Polar metabolites in mouse lung 4 h after sham abdominal surgery (negative-ion LC-MS)

Lungs were taken from adult male C57BL/6 mice 4 hours after a sham operation, a laparotomy under avertin anaesthesia without clamping of the renal vessels. The sham serves as the surgical control for a bilateral renal ischemia model of acute kidney injury. Frozen whole lung was extracted in cold methanol, acetonitrile and water and analysed by reversed-phase liquid chromatography–mass spectrometry in negative-ion mode.

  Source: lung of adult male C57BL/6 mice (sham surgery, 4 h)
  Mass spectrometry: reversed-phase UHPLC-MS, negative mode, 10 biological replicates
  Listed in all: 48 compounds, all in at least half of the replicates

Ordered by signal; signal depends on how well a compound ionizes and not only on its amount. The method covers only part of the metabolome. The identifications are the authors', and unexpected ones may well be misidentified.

| compound | detected in |
| --- | --- |
| Ascorbic acid | 10/10 |
| Malic acid | 10/10 |
| Phosphate | 10/10 |
| Citric acid | 10/10 |
| Lactic acid | 10/10 |
| AMP | 10/10 |
| UMP | 10/10 |
| Fumaric acid | 10/10 |
| Fructose 6-phosphate | 10/10 |
| 2-Hydroxyglutaric acid or Citramalic acid | 10/10 |
| Uric acid | 10/10 |
| Threonic acid | 10/10 |
| Pentose phosphate | 10/10 |
| Phosphoethanolamine | 10/10 |
| Glycerophosphoethanolamine | 10/10 |
| 2-Aminoadipic acid | 10/10 |
| Dehydroascorbic acid | 10/10 |
| Maleamic acid | 10/10 |
| Pyrophosphate | 10/10 |
| Glyceraldehyde 3-phosphate | 10/10 |
| Glucose 6-phosphate | 10/10 |
| Oxaloacetic acid | 10/10 |
| Glycerol 3-phosphate | 10/10 |
| Thymine | 10/10 |
| Allantoin | 10/10 |
| Hydroxyacetone phosphate | 10/10 |
| Sedoheptulose 1-phosphate | 10/10 |
| Succinic acid | 10/10 |
| 2-Oxoglutaramic acid | 10/10 |
| Glucose | 10/10 |
| N-Acetylneuraminic acid | 10/10 |
| N-Glycolylneuraminic acid | 10/10 |
| Ribitol 5-phosphate | 10/10 |
| 2-Oxoglutaric acid | 10/10 |
| Glucuronic acid | 10/10 |
| Cysteinesulfinic acid | 10/10 |
| 2-Phosphoglyceric acid or 3-Phosphoglyceric acid | 10/10 |
| N-Methylethanolamine phosphate | 10/10 |
| 3-Phosphonooxypyruvic acid | 10/10 |
| S-Glutathionylcysteine | 10/10 |
| N-Succinyl-citrulline | 10/10 |
| Ornithine | 10/10 |
| Sedoheptulose 7-phosphate | 9/10 |
| Serotonin | 10/10 |
| Cysteic acid | 10/10 |
| Arabinose | 10/10 |
| Ribose | 10/10 |
| Mercaptopyruvic acid | 8/10 |

The lungs were not perfused before freezing, so blood-borne metabolites contribute to the profile.